**DPPA3, Developmental pluripotency-associated protein 3, Homo sapiens**

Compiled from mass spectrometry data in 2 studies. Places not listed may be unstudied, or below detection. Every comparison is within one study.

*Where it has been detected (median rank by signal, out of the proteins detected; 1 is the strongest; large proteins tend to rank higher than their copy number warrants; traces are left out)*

trophectoderm-like cells  rank 2800 of 8600 (1 study)

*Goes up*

in vivo matured MII vs germinal vesicle stage [human oocytes]: 5.3x (n=12)

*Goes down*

2% DMSO vs N2B27 medium without DMSO [human naive pluripotent stem cells differentiated in 2D culture toward trophectoderm]: 8.5x